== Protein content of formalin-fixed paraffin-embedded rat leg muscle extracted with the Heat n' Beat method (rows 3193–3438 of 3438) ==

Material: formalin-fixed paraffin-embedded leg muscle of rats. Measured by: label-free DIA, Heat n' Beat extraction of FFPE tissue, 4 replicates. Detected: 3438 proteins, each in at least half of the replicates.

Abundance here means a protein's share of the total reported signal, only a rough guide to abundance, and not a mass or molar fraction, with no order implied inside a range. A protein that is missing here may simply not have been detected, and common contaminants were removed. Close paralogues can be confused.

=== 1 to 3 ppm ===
Aamp (Angio-associated, migratory cell protein); Abcg3l4 (ATP-binding cassette, subfamily G (WHITE), member 3-like 4); Acat2 (Acetyl-CoA acetyltransferase, cytosolic); Adh1 (Alcohol dehydrogenase 1); Agfg2 (ArfGAP with FG repeats 2); Agk (Acylglycerol kinase, mitochondrial); Agpat1 (1-acyl-sn-glycerol-3-phosphate acyltransferase); Amph (Amphiphysin); Ankfy1 (Ankyrin repeat and FYVE domain containing 1).
Ankrd17 (Ankyrin repeat domain-containing protein 17); Apoc3 (Apolipoprotein C-III); Arfgap3 (ADP-ribosylation factor GTPase-activating protein 3); Arih2 (E3 ubiquitin-protein ligase ARIH2); Armc10 (Armadillo repeat-containing protein 10); Arsb (Arylsulfatase B); Asf1a (Anti-silencing function 1A histone chaperone); Atl1 (Atlastin-1); Atm (Serine-protein kinase ATM).
Atp6v1d (V-type proton ATPase subunit D); Bloc1s3 (Biogenesis of lysosome-related organelles complex 1 subunit 3); Braf (non-specific serine/threonine protein kinase); Brd8 (Bromodomain-containing protein 8); Casp1 (Caspase-1); Casp7 (Caspase 7); Cbr4 (3-oxoacyl-[acyl-carrier-protein] reductase); Ccdc9 (Coiled-coil domain containing 9); Ccny (Cyclin Y).
Cdh1 (Cadherin-1); Cfap410; Cggbp1 (CGG triplet repeat binding protein 1); Ciao3 (Cytosolic iron-sulfur assembly component 3); Clptm1; Cnst (Consortin, connexin sorting protein); Cntfr (Ciliary neurotrophic factor receptor subunit alpha); Cobl (Protein cordon-bleu); Cog3 (Conserved oligomeric Golgi complex subunit 3).
Colec12 (Collectin-12); Crocc (Ciliary rootlet coiled-coil, rootletin); Ctnnbl1 (Beta-catenin-like protein 1); Cyp4b1 (Cytochrome P450 4B1); Ddo (D-aspartate oxidase); Dhcr7 (7-dehydrocholesterol reductase); Dnaaf2 (Protein kintoun); Dnaja1 (DnaJ homolog subfamily A member 1); Dnajb1 (DnaJ heat shock protein family (Hsp40) member B1).
Dnajc13 (DnaJ heat shock protein family (Hsp40) member C13); Dst (Dystonin); Eefsec (Selenocysteine-specific elongation factor); Eif1ax (Eukaryotic translation initiation factor 4C); Eif1b (Eukaryotic translation initiation factor 1B); Emc10 (ER membrane protein complex subunit 10); Emc3 (ER membrane protein complex subunit 3); Erbin (Erbin); Evl (Ena/VASP-like protein).
Exosc2 (Exosome complex component RRP4); Exosc5 (Exosome component 5); Exosc9 (Exosome complex component RRP45); F12 (Coagulation factor XII); Fbxo3 (F-box only protein 3); Fen1 (Flap endonuclease 1); Gatd1 (Glutamine amidotransferase-like class 1 domain-containing protein 1); Gca (Grancalcin); Gid8.
Gmppa (Mannose-1-phosphate guanylyltransferase regulatory subunit alpha); Grwd1 (Glutamate-rich WD repeat-containing protein 1); Hdac6 (Protein deacetylase HDAC6); Hddc3 (Guanosine-3',5'-bis(diphosphate) 3'-pyrophosphohydrolase MESH1); Hgs (Hepatocyte growth factor-regulated tyrosine kinase substrate); Hspa12a (Heat shock 70 kDa protein 12A); Ilkap (Integrin-linked kinase-associated serine/threonine phosphatase 2C); Inf2 (Inverted formin-2); Inpp1.
Iscu (Iron-sulfur cluster assembly enzyme ISCU); Itgav (Integrin subunit alpha V); Kank3 (KN motif and ankyrin repeat domains 3); Kif3b (Kinesin-like protein); Leo1 (RNA polymerase-associated protein LEO1); Lig3 (DNA ligase); Lmtk2 (non-specific serine/threonine protein kinase); Loxl1 (protein-lysine 6-oxidase); Lpxn (Leupaxin).
Lsm5 (U6 snRNA-associated Sm-like protein LSm5); Lsm6 (U6 snRNA-associated Sm-like protein LSm6); Luc7l3 (Luc7-like protein); Mcm4 (DNA replication licensing factor MCM4); Mgst1 (Microsomal glutathione S-transferase 1); Mif4gd (MIF4G domain-containing protein); Mme (Neprilysin); Mrpl17 (Large ribosomal subunit protein bL17m); Mrpl20 (Large ribosomal subunit protein bL20m).
Mrpl27; Mrpl3 (Large ribosomal subunit protein uL3m); Mrpl34 (Large ribosomal subunit protein bL34m); Mrps25 (Small ribosomal subunit protein mS25); Mrps35 (Mitochondrial ribosomal protein S35); Msh2 (DNA mismatch repair protein); Msra (Mitochondrial peptide methionine sulfoxide reductase); Mtfp1; Mtm1 (Myotubularin).
Mtres1 (Mitochondrial transcription rescue factor 1); Myo1g (Myosin IG); Naa30 (N-alpha-acetyltransferase 30); Nceh1 (Neutral cholesterol ester hydrolase 1); Ndrg3 (Protein NDRG3); Neu1 (Sialidase-1); Nme3 (Nucleoside diphosphate kinase); Nmral1 (NmrA-like family domain-containing protein 1); Nol7 (Nucleolar protein 7).
Nt5dc1 (5'-nucleotidase domain-containing protein 1); Nudcd1 (NudC domain-containing protein 1); Nudt18 (8-oxo-dGDP phosphatase NUDT18); Nup205 (Nucleoporin 205); Nup35 (Nucleoporin NUP35); Nup88 (Nuclear pore complex protein Nup88); P3h1 (Prolyl 3-hydroxylase 1); Pafah1b3 (Platelet-activating factor acetylhydrolase IB subunit alpha1); Pdf (Peptide deformylase).
Pip5k1a (Phosphatidylinositol-4-phosphate 5-kinase, type 1, alpha); Pkig (cAMP-dependent protein kinase inhibitor gamma); Plrg1 (Pleiotropic regulator 1); Podxl (Podocalyxin); Polb (DNA polymerase beta); Ppfia1 (PTPRF interacting protein alpha 1); Ppp6r2 (Protein phosphatase 6, regulatory subunit 2); Prpf38a (Pre-mRNA-splicing factor 38B); Psme4 (Proteasome activator complex subunit 4).
Ptpn23 (Tyrosine-protein phosphatase non-receptor type 23); Ptprm (protein-tyrosine-phosphatase); Pygl (Glycogen phosphorylase, liver form); R3hcc1 (R3H domain and coiled-coil containing 1); Rab2b; Rab3a (Ras-related protein Rab-3A); Rap2b (Ras-related protein Rap-2b); Rbm15 (RNA-binding protein 15); Rbm17 (Splicing factor 45).
Rbm5 (RNA-binding protein 5); Rfc2 (Replication factor C subunit 2); Rgl2; Rnf20; Rwdd1 (RWD domain-containing protein 1); Samd4a (Protein Smaug homolog 1); Sbspon (Somatomedin B and thrombospondin, type 1 domain containing); Sdhaf1 (Succinate dehydrogenase assembly factor 1, mitochondrial); Septin4 (Sept4 protein).
Setd3 (Actin-histidine N-methyltransferase); Sirt3 (Sirtuin 3); Slain2 (SLAIN motif family, member 2); Slc44a2 (Choline transporter-like protein 2); Smarcd2 (SWI/SNF-related matrix-associated actin-dependent regulator of chromatin subfamily D member 2); Sort1 (Sortilin); Spag7 (Sperm-associated antigen 7); Spon1 (Spondin-1); Srek1 (Splicing regulatory glutamic acid and lysine rich protein 1).
Stag2 (Cohesin subunit SA); Stam (Signal transducing adaptor molecule); Stk4 (Serine/threonine kinase 4); Stx16 (Syntaxin 16); Stx17 (Syntaxin-17); Stx18 (Syntaxin-18); Supv3l1 (ATP-dependent RNA helicase SUPV3L1, mitochondrial); Sypl2 (Mitsugumin29); Taco1 (Translational activator of cytochrome c oxidase 1).
Tcof1 (Treacle ribosome biogenesis factor 1); Thbs1 (Thrombospondin-1); Thoc3; Tln2; Tmtc3 (dolichyl-phosphate-mannose--protein mannosyltransferase); Tnc (Tenascin); Tpmt (Thiopurine S-methyltransferase); Traf2 (TNF receptor-associated factor); Trim7 (RING-type E3 ubiquitin transferase).
Ube2g2; Ube2h (Ubiquitin-conjugating enzyme E2 H); Uck1 (Uridine-cytidine kinase); Usp2 (Ubiquitin carboxyl-terminal hydrolase 2); Virma (Vir like m6A methyltransferase associated); Vps33a (Vacuolar protein sorting-associated protein 33A); Vps35l (VPS35 endosomal protein-sorting factor-like); Vps37a (VPS37A subunit of ESCRT-I); Vps45 (Vacuolar protein sorting-associated protein 45).
Vps52 (Vacuolar protein sorting-associated protein 52 homolog); Wdfy1 (WD repeat and FYVE domain-containing protein 1); Ypel5; Ythdf3; Zc3hav1 (Zinc finger CCCH-type antiviral protein 1).

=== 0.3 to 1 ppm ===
Aasdhppt (L-aminoadipate-semialdehyde dehydrogenase-phosphopantetheinyl transferase); Abcc4 (Cystic fibrosis transmembrane conductance regulator); Atpaf2 (ATP synthase mitochondrial F1 complex assembly factor 2); Chrac1; Ciao2a; Clcc1 (Chloride channel CLIC-like protein 1); Clk3 (Dual specificity protein kinase CLK3); Cnp (2',3'-cyclic-nucleotide 3'-phosphodiesterase); Cog6 (Conserved oligomeric Golgi complex subunit 6); Creld1 (Protein disulfide isomerase Creld1); Cybc1 (Cytochrome b-245 chaperone 1); Derl1 (Derlin); Dhrs7b (Dehydrogenase/reductase SDR family member 7B); Dhx36 (ATP-dependent DNA/RNA helicase DHX36); Dnajc9 (DnaJ heat shock protein family (Hsp40) member C9); Dock5 (Dedicator of cytokinesis 5); Fdx2 (Ferredoxin-2, mitochondrial); Gabpa (GA-binding protein alpha chain); Gatad2b; Git2 (ARF GTPase-activating protein GIT2); Gls2 (Glutaminase liver isoform, mitochondrial); Golga3-ps1; Gucy1a1 (Guanylate cyclase soluble subunit alpha-1); Hexim1 (Protein HEXIM1); Hspd1l1 (60 kDa heat shock protein, mitochondrial); Ipo13 (Importin-13); Kdm1a; Lrrfip1 (LRR binding FLII interacting protein 1).
Mfap1al1 (Microfibrillar-associated protein 1A like 1); Nelfb (Negative elongation factor complex member B); Npl (N-acetylneuraminate lyase); Nrp1 (Neuropilin-1); Nudt13 (NAD(P)H pyrophosphatase NUDT13, mitochondrial); Pde4dip (Myomegalin); Pip4k2c (Phosphatidylinositol 5-phosphate 4-kinase type-2 gamma); Plcb4 (1-phosphatidylinositol 4,5-bisphosphate phosphodiesterase beta-4); Plxna1 (Plexin-A1); Poldip3 (Polymerase delta-interacting protein 3); Prrc1 (Protein PRRC1); Qsox1 (Sulfhydryl oxidase 1); RGD1310429; Rmnd5a; Safb2 (Scaffold attachment factor B2); Sgpp1 (Sphingosine-1-phosphate phosphatase 1); Sil1 (Nucleotide exchange factor SIL1); Snx4 (Sorting nexin-4); Spata20 (Spermatogenesis-associated protein 20); Specc1 (Sperm antigen with calponin homology and coiled-coil domains 1); Tarbp2 (RISC-loading complex subunit TARBP2); Trappc6b (Trafficking protein particle complex subunit 6B); Ttc7b (Tetratricopeptide repeat domain 7B); Uaca (Uveal autoantigen with coiled-coil domains and ankyrin repeats); Unc119 (Protein unc-119 homolog A); Vps26c (VPS26 endosomal protein sorting factor C).

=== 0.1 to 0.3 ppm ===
Cdc73 (Parafibromin); Ipo8 (Importin 8); Osbpl11 (Oxysterol-binding protein); Rnf31; Slc25a51 (Mitochondrial nicotinamide adenine dinucleotide transporter SLC25A51); Stn1 (CST complex subunit STN1); Vac14 (Protein VAC14 homolog).